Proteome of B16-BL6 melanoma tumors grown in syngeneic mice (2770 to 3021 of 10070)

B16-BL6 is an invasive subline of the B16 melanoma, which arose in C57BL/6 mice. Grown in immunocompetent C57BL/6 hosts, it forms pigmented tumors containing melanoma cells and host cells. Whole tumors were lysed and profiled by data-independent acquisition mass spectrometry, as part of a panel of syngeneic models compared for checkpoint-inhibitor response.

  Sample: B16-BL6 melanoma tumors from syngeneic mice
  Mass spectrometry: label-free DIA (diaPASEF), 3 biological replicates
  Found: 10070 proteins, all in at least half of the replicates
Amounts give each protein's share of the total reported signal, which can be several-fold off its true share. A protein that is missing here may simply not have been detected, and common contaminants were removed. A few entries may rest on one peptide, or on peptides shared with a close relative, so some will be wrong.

2770. Atl2 [Q6PA06]  44 ppm
2771. Vasp [P70460]  44 ppm
2772. Ppp4c [P97470]  44 ppm
2773. Tiprl [Q8BH58]  44 ppm
2774. Tmsb10 [Q6ZWY8]  44 ppm
2775. Ndrg2 [Q9QYG0]  44 ppm
2776. Chmp3 [Q9CQ10]  44 ppm
2777. Aldoc [P05063]  44 ppm
2778. Rrp1b [Q91YK2]  44 ppm
2779. Babam1 [Q3UI43]  44 ppm
2780. Coq4 [Q8BGB8]  44 ppm
2781. Acta1 [P68134]  44 ppm
2782. Mtfr1l [Q9CWE0]  44 ppm
2783. Rtkn [Q8C6B2]  44 ppm
2784. Afdn [Q9QZQ1]  44 ppm
2785. Atrx [Q61687]  44 ppm
2786. Ptk2 [P34152]  44 ppm
2787. Ctps2 [P70303]  44 ppm
2788. Casp8 [O89110]  44 ppm
2789. Iws1 [Q8C1D8]  44 ppm
2790. Card19 [Q9D1I2]  44 ppm
2791. Timmdc1 [Q8BUY5]  44 ppm
2792. Hibch [Q8QZS1]  44 ppm
2793. Coro1a [O89053]  44 ppm
2794. Zcchc8 [Q9CYA6]  44 ppm
2795. Cbr3 [Q8K354]  44 ppm
2796. Rab6b [P61294]  44 ppm
2797. Kdelr2 [Q9CQM2]  44 ppm
2798. Nt5dc3 [Q3UHB1]  44 ppm
2799. Slc38a10 [Q5I012]  44 ppm
2800. Pgap1 [Q3UUQ7]  44 ppm
2801. Gnptg [Q6S5C2]  44 ppm
2802. Ptges2 [Q8BWM0]  44 ppm
2803. Cnnm3 [Q32NY4]  44 ppm
2804. Atp11a [P98197]  44 ppm
2805. Stk24 [Q99KH8]  44 ppm
2806. Tmem123 [Q91Z22]  44 ppm
2807. Znrf3 [Q5SSZ7]  44 ppm
2808. Cpq [Q9WVJ3]  44 ppm
2809. Dglucy [Q8BH86]  44 ppm
2810. Arhgap30 [Q640N3]  43 ppm
2811. Pwp2 [Q8BU03]  43 ppm
2812. Tax1bp3 [Q9DBG9]  43 ppm
2813. Nek7 [Q9ES74]  43 ppm
2814. Chmp1a [Q921W0]  43 ppm
2815. Wdr48 [Q8BH57]  43 ppm
2816. Eif2d [Q61211]  43 ppm
2817. Nat10 [Q8K224]  43 ppm
2818. Rbm5 [Q91YE7]  43 ppm
2819. Snap23 [O09044]  43 ppm
2820. Tcn2 [O88968]  43 ppm
2821. Clic4 [Q9QYB1]  43 ppm
2822. Spart [Q8R1X6]  43 ppm
2823. Hdhd5 [Q91WM2]  43 ppm
2824. Dr1 [Q91WV0]  43 ppm
2825. Paf1 [Q8K2T8]  43 ppm
2826. Usp19 [Q3UJD6]  43 ppm
2827. Dnajc2 [P54103]  43 ppm
2828. Gsta3 [P30115]  43 ppm
2829. Gabarapl1 [Q8R3R8]  43 ppm
2830. Dhx8 [A2A4P0]  43 ppm
2831. Riox2 [Q8CD15]  43 ppm
2832. Il1rap [Q61730]  43 ppm
2833. Psmg1 [Q9JK23]  43 ppm
2834. Arhgef12 [Q8R4H2]  43 ppm
2835. Golim4 [Q8BXA1]  43 ppm
2836. Carm1 [Q9WVG6]  43 ppm
2837. Hdac2 [P70288]  43 ppm
2838. Spag9 [Q58A65]  43 ppm
2839. Timm17a [Q9Z0V8]  43 ppm
2840. Mtmr2 [Q9Z2D1]  43 ppm
2841. Cul7 [Q8VE73]  43 ppm
2842. Csnk1a1 [Q8BK63]  43 ppm
2843. Slc37a2 [Q9WU81]  43 ppm
2844. Cd151 [O35566]  43 ppm
2845. P01864, Ig gamma-2A chain C region secreted form  43 ppm
2846. Sin3a [Q60520]  43 ppm
2847. Eea1 [Q8BL66]  43 ppm
2848. Wdr45b [Q9CR39]  43 ppm
2849. Rragc [Q99K70]  43 ppm
2850. Vps33a [Q9D2N9]  43 ppm
2851. Pum1 [Q80U78]  43 ppm
2852. Selenon [D3Z2R5]  43 ppm
2853. Nt5c3b [Q3UFY7]  42 ppm
2854. Hpf1 [Q8CFE2]  42 ppm
2855. Polr2e [Q80UW8]  42 ppm
2856. Thumpd1 [Q99J36]  42 ppm
2857. Utp15 [Q8C7V3]  42 ppm
2858. Aldh16a1 [Q571I9]  42 ppm
2859. Lrrc40 [Q9CRC8]  42 ppm
2860. Mrps24 [Q9CQV5]  42 ppm
2861. Rab23 [P35288]  42 ppm
2862. Tigar [Q8BZA9]  42 ppm
2863. Ptpn1 [P35821]  42 ppm
2864. Emg1 [O35130]  42 ppm
2865. Cabs1 [Q8C633]  42 ppm, seen in 2 of 3
2866. Ctdnep1 [Q3TP92]  42 ppm
2867. Mlkl [Q9D2Y4]  42 ppm
2868. Kdm1a [Q6ZQ88]  42 ppm
2869. Dab2 [P98078]  42 ppm
2870. Iqsec1 [Q8R0S2]  42 ppm
2871. Ahctf1 [Q8CJF7]  42 ppm
2872. Fam210a [Q8BGY7]  42 ppm
2873. Strn4 [P58404]  42 ppm
2874. Extl2 [Q9ES89]  42 ppm
2875. Qrsl1 [Q9CZN8]  42 ppm
2876. Lxn [P70202]  42 ppm
2877. Ggcx [Q9QYC7]  42 ppm
2878. Clcc1 [Q99LI2]  42 ppm
2879. Mrpl40 [Q9Z2Q5]  42 ppm
2880. Nle1 [Q8VEJ4]  42 ppm
2881. Ddrgk1 [Q80WW9]  42 ppm
2882. Vps36 [Q91XD6]  42 ppm
2883. Agpat2 [Q8K3K7]  42 ppm
2884. C1galt1 [Q9JJ06]  42 ppm
2885. Nup188 [Q6ZQH8]  42 ppm
2886. Clip2 [Q9Z0H8]  42 ppm
2887. Fads2 [Q9Z0R9]  42 ppm
2888. Ccdc124 [Q9D8X2]  42 ppm
2889. Thoc5 [Q8BKT7]  42 ppm
2890. Scly [Q9JLI6]  42 ppm
2891. Necap1 [Q9CR95]  42 ppm
2892. Farsa [Q8C0C7]  42 ppm
2893. Bnip3 [O55003]  42 ppm
2894. Mccc2 [Q3ULD5]  42 ppm
2895. Sun1 [Q9D666]  42 ppm
2896. Fadd [Q61160]  42 ppm
2897. Mpv17 [P19258]  42 ppm
2898. Fbln2 [P37889]  42 ppm
2899. Ctnnbl1 [Q9CWL8]  42 ppm
2900. Klrg2 [Q3UM83]  42 ppm
2901. Mrpl3 [Q99N95]  42 ppm
2902. Slc29a1 [Q9JIM1]  42 ppm
2903. L2hgdh [Q91YP0]  42 ppm
2904. Lzic [Q8K3C3]  42 ppm
2905. Bid [P70444]  42 ppm
2906. Anpep [P97449]  42 ppm
2907. Ublcp1 [Q8BGR9]  41 ppm
2908. Mrps2 [Q924T2]  41 ppm
2909. Cfap20 [Q8BTU1]  41 ppm
2910. Sntb2 [Q61235]  41 ppm
2911. Fnta [Q61239]  41 ppm
2912. Rock2 [P70336]  41 ppm
2913. Prune1 [Q8BIW1]  41 ppm
2914. Mrpl48 [Q8JZS9]  41 ppm
2915. Abcb1b [P06795]  41 ppm
2916. Pbrm1 [Q8BSQ9]  41 ppm
2917. Smarcc2 [Q6PDG5]  41 ppm
2918. Avl9 [Q80U56]  41 ppm
2919. Cwc15 [Q9JHS9]  41 ppm
2920. Ggt7 [Q99JP7]  41 ppm
2921. Rap1gds1 [E9Q912]  41 ppm
2922. Lpp [Q8BFW7]  41 ppm
2923. Itih1 [Q61702]  41 ppm
2924. Dctpp1 [Q9QY93]  41 ppm
2925. Yars2 [Q8BYL4]  41 ppm
2926. Ccar2 [Q8VDP4]  41 ppm
2927. Hpgds [Q9JHF7]  41 ppm
2928. Rmdn3 [Q3UJU9]  41 ppm
2929. Heatr3 [Q8BQM4]  41 ppm
2930. Mfn2 [Q80U63]  41 ppm
2931. Ppp4r3a [Q6P2K6]  41 ppm
2932. Vps28 [Q9D1C8]  41 ppm
2933. Golt1b [Q9CR60]  41 ppm
2934. Gca [Q8VC88]  41 ppm
2935. Elmo2 [Q8BHL5]  41 ppm
2936. Srp14 [P16254]  41 ppm
2937. Mrps21 [P58059]  41 ppm
2938. Sh3pxd2b [A2AAY5]  41 ppm
2939. Mbnl2 [Q8C181]  41 ppm
2940. Kntc1 [Q8C3Y4]  41 ppm
2941. Ddx54 [Q8K4L0]  41 ppm
2942. Tpst1 [O70281]  41 ppm
2943. Rusf1 [Q91W34]  41 ppm
2944. Gng4 [P50153]  41 ppm, seen in 2 of 3
2945. Flot2 [Q60634]  41 ppm
2946. Trappc4 [Q9ES56]  41 ppm
2947. Smpd2 [O70572]  41 ppm
2948. Camk4 [P08414]  41 ppm
2949. Carmil3 [Q3UFQ8]  41 ppm
2950. Rpap3 [Q9D706]  41 ppm
2951. Nup58 [Q8R332]  41 ppm
2952. Ei24 [Q61070]  41 ppm
2953. Sorbs3 [Q9R1Z8]  41 ppm
2954. Coq7 [P97478]  41 ppm
2955. Ube3c [Q80U95]  41 ppm
2956. Prrc2c [Q3TLH4]  41 ppm
2957. Cfi [Q61129]  41 ppm
2958. Ufsp2 [Q99K23]  41 ppm
2959. Rbm26 [Q6NZN0]  41 ppm
2960. Gmppa [Q922H4]  41 ppm
2961. Endog [O08600]  41 ppm
2962. Zc3hc1 [Q80YV2]  41 ppm
2963. Myl11 [P97457]  41 ppm, seen in 2 of 3
2964. Unc119b [Q8C4B4]  41 ppm
2965. Kyat3 [Q71RI9]  40 ppm
2966. Eno3 [P21550]  40 ppm
2967. Chmp2b [Q8BJF9]  40 ppm
2968. Zdhhc13 [Q9CWU2]  40 ppm
2969. Cant1 [Q8VCF1]  40 ppm
2970. Sh3glb1 [Q9JK48]  40 ppm
2971. Commd2 [Q8BXC6]  40 ppm
2972. Stag1 [Q9D3E6]  40 ppm
2973. Crocc [Q8CJ40]  40 ppm
2974. Slc12a2 [P55012]  40 ppm
2975. Echdc2 [Q3TLP5]  40 ppm
2976. Vps11 [Q91W86]  40 ppm
2977. Cul4b [A2A432]  40 ppm
2978. Fntb [Q8K2I1]  40 ppm
2979. Mrps30 [Q9D0G0]  40 ppm
2980. Poglut1 [Q8BYB9]  40 ppm
2981. Rpa2 [Q62193]  40 ppm
2982. Lgals3 [P16110]  40 ppm
2983. Cdk5 [P49615]  40 ppm
2984. Exosc3 [Q7TQK4]  40 ppm
2985. Dgke [Q9R1C6]  40 ppm
2986. Irf2bp2 [E9Q1P8]  40 ppm
2987. Smcr8 [Q3UMB5]  40 ppm
2988. Ptpn2 [Q06180]  40 ppm
2989. Gorasp1 [Q91X51]  40 ppm
2990. Kctd1 [Q5M956]  40 ppm
2991. Tmem259 [Q8CIV2]  40 ppm
2992. Abracl [Q4KML4]  40 ppm
2993. Jmjd6 [Q9ERI5]  40 ppm
2994. Commd3 [Q63829]  40 ppm
2995. Selenoh [Q3UQA7]  40 ppm
2996. Ppih [Q9D868]  40 ppm
2997. Eed [Q921E6]  40 ppm
2998. Chmp5 [Q9D7S9]  40 ppm
2999. Ube2t [Q9CQ37]  40 ppm
3000. Ccdc22 [Q9JIG7]  40 ppm
3001. Smad2 [Q62432]  39 ppm
3002. Xpot [Q9CRT8]  39 ppm
3003. Nudt3 [Q9JI46]  39 ppm
3004. Dnmt3a [O88508]  39 ppm
3005. Rabep2 [Q91WG2]  39 ppm
3006. Zcchc9 [Q8R1J3]  39 ppm
3007. Polr2i [P60898]  39 ppm
3008. Exosc9 [Q9JHI7]  39 ppm
3009. Mia2 [Q91ZV0]  39 ppm
3010. Gamt [O35969]  39 ppm
3011. Slc12a4 [Q9JIS8]  39 ppm
3012. Slc39a6 [Q8C145]  39 ppm
3013. Plpp2 [Q9DAX2]  39 ppm
3014. Slc44a1 [Q6X893]  39 ppm
3015. Ube4a [E9Q735]  39 ppm
3016. Cul4a [Q3TCH7]  39 ppm
3017. Mlf2 [Q99KX1]  39 ppm
3018. Slc7a1 [Q09143]  39 ppm
3019. Mrps16 [Q9CPX7]  39 ppm
3020. Ppm1b [P36993]  39 ppm
3021. Vps45 [P97390]  39 ppm